# SAUSA300_2296 – Esterase-like protein, Staphylococcus aureus

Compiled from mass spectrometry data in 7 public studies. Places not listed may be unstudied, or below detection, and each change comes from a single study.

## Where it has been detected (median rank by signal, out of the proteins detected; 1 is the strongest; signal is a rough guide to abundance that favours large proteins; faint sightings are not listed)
cultured cells  rank 690 of 1400 (7 studies, 530 to 740)

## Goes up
Staphylococcus aureus USA300 JE2 cultures in BHI broth | cefazolin (16 µg/mL) vs untreated | 1.6x (n=3)

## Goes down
Staphylococcus aureus USA300 Lac (JE2) cells | 6 µM L15 (5 h) vs DMSO | 2.8x (n=4)
cells of Staphylococcus aureus USA300 LAC grown in TSB | 16 h vs 3 h of growth | 1.6x (n=4)
secreted proteins from Staphylococcus aureus USA300 LAC cultures grown in TSB | 16 h vs 3 h of growth | 3.8x (n=4)